## GPI inositol-deacylase (PGAP1) in Homo sapiens [Q75T13]

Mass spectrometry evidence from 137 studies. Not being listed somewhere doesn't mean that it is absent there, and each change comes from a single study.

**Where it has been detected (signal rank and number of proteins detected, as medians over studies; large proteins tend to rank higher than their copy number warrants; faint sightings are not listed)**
• patient-derived glioblastoma cells — no. 80 of 4100 (1 study)
• gastric cancer cell lines — no. 180 of 7500 (1 study)
• high-grade glioma — no. 220 of 4600 (1 study)
• cortical neurons — no. 180 of 2200 (1 study)
• BT40 cells — no. 430 of 4600 (1 study)
• SK-N-SH cells — no. 650 of 3300 (1 study)
• TT cells — no. 1100 of 8100 (1 study)
• ovarian tumor — no. 1200 of 7300 (1 study)
• SK-N-SH cells (Homo sapiens with West Nile virus) — no. 830 of 3200 (1 study)
• iPSC-derived neural cells — no. 1400 of 8300 (1 study)
• cerebral cortex — no. 1000 of 4200 (2 studies, 81 to 2000)
• hippocampal graft (Homo sapiens with Mus musculus) — no. 1400 of 7600 (1 study)
• WM239A cells — no. 1400 of 7200 (1 study)
• iPSC-derived dopaminergic neurons — no. 1800 of 8800 (1 study)
• cortical plate — no. 1000 of 2600 (1 study)
• SU.86.86 cells — no. 1800 of 7900 (1 study)
• cortical organoids — no. 1500 of 4900 (4 studies, 830 to 2900)
• neurons — no. 1700 of 5800 (1 study)
• diffuse intrinsic pontine glioma cells — no. 1400 of 4100 (1 study)
• NB1 cells — no. 2100 of 8300 (2 studies, 1300 to 2900)
• white matter — no. 1700 of 4700 (2 studies, 150 to 3200)
• meningioma — no. 1100 of 2100 (1 study)
• double-positive cells — no. 1900 of 5800 (1 study)
• craniopharyngioma — no. 1500 of 3600 (1 study)
• neural progenitor cells — no. 1600 of 4000 (2 studies, 290 to 3000)
• NCI-H660 cells — no. 2500 of 9500 (1 study)
• iPSC-derived neurons — no. 2200 of 6800 (4 studies, 1700 to 2400)
• iPSC-derived neuronal cells — no. 2400 of 7600 (1 study)
• midbrain organoids — no. 2300 of 6300 (1 study)
• iPSC-derived cortical neurons — no. 2200 of 5500 (2 studies, 1200 to 3300)
• D283 Med cells — no. 3000 of 9600 (1 study)
• COR-L24 cells — no. 2800 of 8500 (1 study)
• brain organoids (Homo sapiens with Oropouche virus) — no. 2300 of 5200 (1 study)
• medulloblastoma tumor — no. 3000 of 8300 (1 study)
• cerebral organoids — no. 2600 of 6100 (6 studies, 1400 to 3600)
• skin tumor — no. 2700 of 6500 (1 study)
• telencephalic organoids — no. 2600 of 5900 (1 study)
• differentiated neural progenitor cells — no. 2700 of 5900 (1 study)
• iPSC-derived midbrain dopaminergic neurons — no. 2900 of 6800 (2 studies, 1700 to 4100)
• induced neurons — no. 2700 of 5900 (5 studies, 1900 to 5000)
• bronchial epithelial cells — no. 2200 of 3700 (1 study)
• frontal lobe — no. 2000 of 3000 (1 study)
• dentate gyrus — no. 2500 of 4900 (1 study)
• BE(2)-C cells — no. 3100 of 7400 (1 study)
• LGG275 astrocytoma cells — no. 2700 of 5300 (1 study)
• paraganglioma — no. 2200 of 3500 (1 study)
• medulloblastoma — no. 3300 of 7700 (2 studies, 2900 to 3600)
• iPSC-derived astrocytes (Homo sapiens with JC polyomavirus) — no. 3300 of 7600 (1 study)
• embryonic stem cells — no. 3900 of 9000 (3 studies, 560 to 4400)
• nasal mucosa — no. 2600 of 4000 (1 study)
• prefrontal cortex — no. 3900 of 8500 (1 study)
• patient-derived tumoroids — no. 3400 of 6600 (1 study)
• induced pluripotent stem cells — no. 3800 of 7900 (5 studies, 260 to 6100)
• iPSC-derived astrocytes — no. 3300 of 6000 (2 studies, 3000 to 3600)
• SH-SY5Y cells — no. 4100 of 8400 (9 studies, middle half 3000 to 5700)
• CA1 region of hippocampus — no. 3200 of 5300 (1 study)
• brain — no. 3200 of 5100 (3 studies, 1100 to 3300)
• KCNR cells — no. 4300 of 8700 (1 study)
• SK-N-BE(2) cells — no. 3800 of 6800 (2 studies, 2800 to 4800)
• thoracic aorta — no. 3800 of 6800 (1 study)
• iPSC-derived cardioids — no. 3200 of 4600 (1 study)
• skeletal muscle — no. 3400 of 5100 (1 study)
• Merkel cell carcinoma xenograft tumor (Homo sapiens with Mus musculus) — no. 4900 of 11000 (1 study)
• Hs 578T cells — no. 3700 of 5800 (1 study)
• foreskin fibroblasts — no. 4800 of 9000 (1 study)
• DKFZ-BT40 cells — no. 3800 of 5600 (1 study)
• MCF7 cells — no. 4900 of 8900 (1 study)
• pancreatic islets — no. 4400 of 6900 (1 study)
• KYSE-270 cells — no. 4900 of 8300 (1 study)
• intestinal organoid monolayers (Homo sapiens with microbial community) — no. 4300 of 6300 (1 study)
• retinal pigment epithelium — no. 4700 of 7100 (1 study)
• endothelial colony forming cells — no. 5100 of 8300 (1 study)
• HAP1 cells — no. 4700 of 7100 (1 study)
• colon organoids — no. 4800 of 7500 (1 study)
• articular chondrocytes — no. 4800 of 7200 (1 study)
• GSC456 glioblastoma stem cells — no. 4900 of 7000 (1 study)
• Mast97 cells — no. 5600 of 8700 (1 study)
• pancreatic tumor — no. 5200 of 7600 (1 study)
• valve interstitial cells — no. 5300 of 7600 (1 study)
• MAST109 cells — no. 5800 of 8700 (1 study)
• MDA-MB-468 cells — no. 6600 of 11000 (1 study)
• embryoid bodies — no. 6300 of 9500 (1 study)
• iPSC-derived cardiomyocytes — no. 7000 of 11000 (1 study)
• LS180 cells — no. 7100 of 11000 (1 study)

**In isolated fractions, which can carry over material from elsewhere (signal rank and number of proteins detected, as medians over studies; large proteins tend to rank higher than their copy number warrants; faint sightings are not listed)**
• SH-SY5Y cells, cell surface — no. 19 of 2300 (1 study)
• fetal cortex cerebroids, insoluble extracellular matrix fraction — no. 730 of 2500 (1 study)
• neuroblastoma xenograft, plasma membrane — no. 1100 of 4200 (1 study)
• SK-N-BE(2)-C cells, plasma membrane — no. 1500 of 4900 (1 study)
• angular gyrus, sarkosyl-insoluble fraction — no. 2100 of 7500 (1 study)

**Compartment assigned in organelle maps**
• endoplasmic reticulum — liver, HEK293 cells, SGBS adipocytes, iNeurons
• endoplasmic reticulum, including peroxisome — NCI-H322 cells, U251 cells

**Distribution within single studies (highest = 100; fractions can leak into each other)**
• HCC1569 cells 100, HCC70 cells 90, SK-BR-3 cells 84, LCC2 cells 75, down to HCC1954 cells 45
• embryoid bodies 100, embryonic stem cells 55, foreskin fibroblasts 40
• Jurkat cells 100, TALL-104 cells 98, MOLT-4 cells 91, COG-LL-317 cells 87, down to Kasumi-10 cells 6
• TT cells 100, SU.86.86 cells 69, COR-L24 cells 23, KYSE-270 cells 3
• fractions of HEK293T cells: REEP5-positive ER membrane vesicles 100, whole 21, microsomes 16

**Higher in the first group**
• human A673 Ewing sarcoma cells; 3D culture vs 2D adherent culture, control shGFP cells: 1.4x (n=3)
• human ASC/TERT1 adipose-derived mesenchymal stem cells carrying an empty vector; osteogenic induction for 14 days vs growth medium (day 0), mock control cells: quantified only in mock day 14 (n=3)
• 10-week cortical organoids differentiated from human induced pluripotent stem cells vs human induced pluripotent stem cells (UCLiOO017-A-1 line); cortical organoids (IDMA medium) vs undifferentiated iPSCs: quantified only in IDMA organoid (n=3)
• 10-week cortical organoids differentiated from human induced pluripotent stem cells vs human induced pluripotent stem cells (UCLiOO017-A-1 line); cortical organoids (BrainPhys medium) vs undifferentiated iPSCs: quantified only in BrainPhys organoid (n=3)
• human neural stem cells differentiated in culture for 14 days vs human neural stem cells in culture; 14 days of differentiation (PBS) vs undifferentiated: 3.2x (n=3)
• embryoid bodies differentiated from human H9 embryonic stem cells vs human H9 embryonic stem cells; embryoid body differentiation vs undifferentiated stem cells: 1.8x (n=3)
• proliferative early-passage human IMR90 lung fibroblasts; DMAG-17 (3 days) vs untreated: 1.7x (n=3)
• human hiPSC-derived Ngn2-induced neurons vs human hiPSCs; Ngn2-induced neurons (18 days) vs hiPSCs: 12x (n=2)
• H9 human embryonic stem cells differentiating into induced neurons by NGN2 induction; day 2 vs day 0 of neuronal differentiation: 1.6x (n=2)
• H9 human embryonic stem cells differentiating into induced neurons by NGN2 induction; day 4 vs day 0 of neuronal differentiation: 3.4x (n=2)
• H9 human embryonic stem cells differentiating into induced neurons by NGN2 induction; day 6 vs day 0 of neuronal differentiation: 4x (n=2)
• H9 human embryonic stem cells differentiating into induced neurons by NGN2 induction; day 8 vs day 0 of neuronal differentiation: 3.4x (n=2); this study has 2 more such comparisons
• human iPSC-derived NGN2-induced glial-free excitatory neurons (igNeurons) differentiated from iPSCs; 9 days of differentiation vs undifferentiated iPSCs: 20x (n=3)
• human iPSC-derived NGN2-induced glial-free excitatory neurons (igNeurons) differentiated from iPSCs; day 40 neurons vs undifferentiated iPSCs: 42x (n=3)
• human H9 embryonic stem cell-derived induced neurons at day 20 of differentiation; ATG12 knockout vs wild type: 1.5x (n=4)
• human iPSC-derived cells carrying doxycycline-inducible NGN2, cultured feeder-free; day 7 of neuronal induction vs undifferentiated iPSCs: 3.3x (n=3)
• human iPSC-derived cells carrying doxycycline-inducible NGN2, cultured feeder-free; day 14 of neuronal induction vs undifferentiated iPSCs: 6.2x (n=3)
• human iPSC-derived cardiomyocytes; day 60 vs day 5 of maturation, cTnC D65A mutant: 4.7x (n=3)
• human KOLF2.1J iPSCs differentiated into neurons in culture; day 3 of neuronal differentiation vs undifferentiated iPSCs: 2.6x (n=5)
• human KOLF2.1J iPSCs differentiated into neurons in culture; day 7 of neuronal differentiation vs undifferentiated iPSCs: 11x (n=5)
• human KOLF2.1J iPSCs differentiated into neurons in culture; day 10 of neuronal differentiation vs undifferentiated iPSCs: 14x (n=5)
• human KOLF2.1J iPSCs differentiated into neurons in culture; day 14 of neuronal differentiation vs undifferentiated iPSCs: 17x (n=5); this study has 2 more such comparisons
• human NGN3-inducible iPSC-derived neurons (NGN3m line) differentiated in culture; day 5 vs day 3 of doxycycline-induced NGN3 differentiation: quantified only in Day 5 (n=3)
• membrane proteins from human lung adenocarcinoma cell lines; CL1-5 cell line vs CL1-0 cell line: 3.9x (n=3)
• early-stage non-small cell lung cancer tumours; squamous cell carcinoma vs adenocarcinoma: 1.6x (n=32)
• early-stage non-small cell lung cancer tumours; large cell neuroendocrine carcinoma vs adenocarcinoma: 1.6x (n=10)
• hSYN1::dTomato-positive cells FACS-sorted from telencephalic organoids grown from human H9 dual reporter stem cells; day 120 vs day 40 in hSYN1::dTomato+ neurons: 1.4x (n=3)
• human PANC-1 pancreatic cancer cells; RMC-7977 (168 h) vs DMSO: 2x (n=3)
• human PaTu-8902 pancreatic cancer cells; 500 nM brequinar (7 days) vs DMSO: 2.3x (n=3)
• human PaTu-8902 pancreatic cancer cells; 5 uM brequinar (7 days) vs DMSO: 3.1x (n=3)
• human ReNcell neural stem cells differentiated into neurons; day 3 vs day 0 of neuronal induction, 2D culture: 1.8x (n=2)
• human ReNcell neural stem cells differentiated into neurons; day 8 vs day 0 of neuronal induction, 2D culture: 1.7x (n=2)
• human ReNcell neural stem cells differentiated into neurons; day 18 vs day 0 of neuronal induction, 2D culture: 2.2x (n=2)
• human SH-SY5Y neuroblastoma cells; differentiated vs undifferentiated, wild type: 1.7x (n=3)
• human SW1222 colorectal cancer cells; hypoxia vs normoxia, both at pH 7.4: 2x (n=3)

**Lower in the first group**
• adrenal gland tissue from children; adrenocortical tumour vs normal adrenal tissue: 1.7x (n=32)
• human Calu-3 lung adenocarcinoma cells; ancestral SARS-CoV-2 (7 days) vs UV-inactivated ancestral virus: 1.8x (n=3)
• human Calu-3 lung adenocarcinoma cells; ancestral SARS-CoV-2 (7 days) vs not infected: 1.6x (n=3)
• human Calu-3 lung adenocarcinoma cells; alpha variant SARS-CoV-2 (7 days) vs not infected: 1.5x (n=3)
• human HEK293T cells; NDUFAF1 knockout vs wild type: 1.7x (n=3)
• human iPSC-derived endothelial cells vs human induced pluripotent stem cells; iPSC-derived endothelial cells (day 21) vs undifferentiated iPSCs: 3.6x (n=3)
• human induced pluripotent stem cell-derived retinal pigment epithelium monolayers; 12 h after enzymatic dissociation vs undissociated monolayer: 1.3x (n=3)
• human induced pluripotent stem cell-derived retinal pigment epithelium monolayers; 48 h after enzymatic dissociation vs undissociated monolayer: 1.5x (n=3)
• human SH-SY5Y neuroblastoma cells; differentiation for 10 days vs undifferentiated, wild type: 2.1x (n=3)
• tissue-engineered human veins; reconditioning with whole blood vs decellularized: 1.6x (n=15)

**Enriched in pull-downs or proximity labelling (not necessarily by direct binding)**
• anti-HA pull-downs from human A549 cells constitutively expressing HA-tagged proteins; HA-calnexin pull-down vs HA tag alone, mock-infected: quantified only in CNX mock (n=4)
• anti-myc pull-downs from human HEK293T cells; EMC1-myc (Bpa variants) pull-down vs empty vector control: 4.7x (n=4)

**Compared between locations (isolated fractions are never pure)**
• extracellular vesicles isolated by density gradient from postmortem brain tissue of individuals with Alzheimer's disease; density fraction 4 (endo-lysosomal-enriched EVs) vs fraction 1 (plasma membrane-enriched EVs): 3.1x higher (n=8)
• extracellular vesicles isolated by density gradient from postmortem brain tissue of individuals with Alzheimer's disease; density fraction 7 (mitochondria-enriched EVs) vs fraction 4 (endo-lysosomal-enriched EVs): 2.4x higher (n=8)
• extracellular vesicles isolated by density gradient from postmortem brain tissue of individuals with Alzheimer's disease; density fraction 8 vs fraction 1: 3.6x higher (n=5)
• cortical brain tissue of healthy adult humans; isolated cerebral vessels vs bulk cortical tissue: 2.7x higher (n=4)
• microdissected layers of human developing neocortex; cortical plate vs ventricular zone: 6.3x higher (n=4, technical repeats)
• Homo sapiens; foreskin fibroblasts vs H9 embryonic stem cells: 1.4x lower (n=3)
• human neural stem cells; nucleus vs cytosol: 1.6x higher (n=4)
• Homo sapiens; hSYN1::dTomato+ neurons vs SOX2::EGFP+ progenitors at day 40: 2.1x higher (n=3)
• Homo sapiens; hSYN1::dTomato+ neurons vs SOX2::EGFP+ progenitors at day 60: 2.3x higher (n=3)
• Homo sapiens; hSYN1::dTomato+ neurons vs SOX2::EGFP+ progenitors at day 90: 1.6x higher (n=3)
• Homo sapiens; hSYN1::dTomato+ neurons vs SOX2::EGFP+ progenitors at day 120: 2.8x higher (n=3)